Amuc_1995 (Tryptophanase), Akkermansia muciniphila

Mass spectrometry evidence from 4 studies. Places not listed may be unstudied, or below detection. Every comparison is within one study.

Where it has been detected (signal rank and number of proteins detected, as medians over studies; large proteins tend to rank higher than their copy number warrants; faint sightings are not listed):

cultured cells; #250 of 1100 (2 studies)
feces (Mus musculus with Bacteroides caecimuris with Akkermansia muciniphila); #1800 of 3900 (1 study)

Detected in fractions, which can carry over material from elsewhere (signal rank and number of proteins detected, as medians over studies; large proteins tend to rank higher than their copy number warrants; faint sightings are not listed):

cultured cells, EV-free supernatant; #300 of 1000 (1 study)

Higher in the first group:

added Akkermansia muciniphila vs Bacteroides caecimuris alone, in control mice, in feces of gnotobiotic mice colonized with Bacteroides caecimuris: quantified only in wild type, +Akkermansia (n=6)
added Akkermansia muciniphila vs Bacteroides caecimuris alone, in Hsp60-deleted mice, in feces of gnotobiotic mice colonized with Bacteroides caecimuris: quantified only in Hsp60 deletion, +Akkermansia (n=6)

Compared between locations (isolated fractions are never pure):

extracellular vesicles vs EV-free supernatant, in secreted fractions of Akkermansia muciniphila culture medium: 9x lower (n=3)